Pfdn4 – Prefoldin subunit 4, Rattus norvegicus

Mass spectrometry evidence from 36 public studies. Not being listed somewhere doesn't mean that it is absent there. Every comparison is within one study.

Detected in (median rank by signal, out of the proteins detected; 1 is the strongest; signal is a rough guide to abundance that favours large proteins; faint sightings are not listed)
  PC12 cells — no. 930 of 3700 (2 studies, 840 to 1000)
  spermatids — no. 1300 of 4200 (1 study)
  Sertoli cells — no. 1400 of 4400 (1 study)
  spermatocytes — no. 1500 of 4300 (1 study)
  cerebellar white matter — no. 1600 of 4900 (1 study)
  cerebellum molecular layer — no. 1800 of 5100 (1 study)
  cardiomyocytes — no. 1600 of 4000 (3 studies, 780 to 3300)
  primitive heart tube — no. 2300 of 7100 (1 study)
  heart primordium — no. 2300 of 7200 (1 study)
  cortical neurons — no. 1600 of 3300 (2 studies, 1100 to 2100)
  nucleus accumbens — no. 2200 of 5900 (2 studies, 1300 to 3100)
  cerebral cortex — no. 2100 of 3900 (1 study)
  brain — no. 2100 of 3900 (3 studies, 680 to 2700)
  cardiac fibroblasts — no. 1800 of 2800 (1 study)
  INS-1E cells — no. 2700 of 6300 (2 studies, 1600 to 3900)
  liver — no. 2200 of 4100 (3 studies, 2000 to 2400)
  hippocampus — no. 2600 of 5600 (5 studies, 820 to 3100)
  heart — no. 2500 of 4200 (3 studies, 1000 to 2800)
  right atrium — no. 2900 of 5700 (1 study)
  neurointermediate lobe of pituitary — no. 3200 of 7000 (1 study)
  cultured neuronal cells — no. 3400 of 6300 (1 study)
  frontal cortex — no. 3000 of 4800 (1 study)
  right ventricle — no. 3600 of 5300 (1 study)
  spinal cord — no. 4000 of 6700 (2 studies, 3500 to 4500)
  INS-1 cells — no. 3500 of 5000 (1 study)
  left atrium — no. 3800 of 5600 (1 study)

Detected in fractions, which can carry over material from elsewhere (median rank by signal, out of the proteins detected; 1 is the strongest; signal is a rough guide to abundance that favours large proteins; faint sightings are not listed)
  INS-1E cells, cytoplasm — no. 1500 of 6800 (1 study)

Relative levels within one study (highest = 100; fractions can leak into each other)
  fractions of INS-1E cells: cytoplasm 100, whole 20, nucleus 4, membranes 3

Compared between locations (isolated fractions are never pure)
  cytoplasm vs total lysate [Rattus norvegicus INS-1E cells]: 3.3x higher (n=3)
  membrane fraction vs total lysate [Rattus norvegicus INS-1E cells]: 8.2x lower (n=3)
  nucleus vs total lysate [Rattus norvegicus INS-1E cells]: 5.3x lower (n=3)